# rplF Large ribosomal subunit protein uL6 in Helicobacter pylori

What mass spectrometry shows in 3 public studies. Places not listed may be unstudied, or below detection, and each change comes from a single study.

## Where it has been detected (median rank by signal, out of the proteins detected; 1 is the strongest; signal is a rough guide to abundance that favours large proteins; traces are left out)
* cultured cells — rank 68 of 1100 (3 studies, 33 to 140)

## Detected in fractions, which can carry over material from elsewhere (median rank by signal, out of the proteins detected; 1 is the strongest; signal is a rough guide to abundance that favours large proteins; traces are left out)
* cultured cells, shaving supernatant — rank 98 of 800 (1 study)

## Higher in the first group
* shaving supernatant of live Helicobacter pylori strain J99 cells; trypsin shaving vs no trypsin, 10 min, unfixed cells: 2x (n=4)
* shaving supernatant of live Helicobacter pylori strain J99 cells; trypsin shaving vs no trypsin, 20 min, unfixed cells: 2x (n=4)
* shaving supernatant of live Helicobacter pylori strain J99 cells; trypsin shaving vs no trypsin, 30 min, unfixed cells: 2.5x (n=4)
* shaving supernatant of live Helicobacter pylori strain J99 cells; trypsin shaving vs no trypsin, 10 min, PFA-fixed cells: 2.1x (n=4)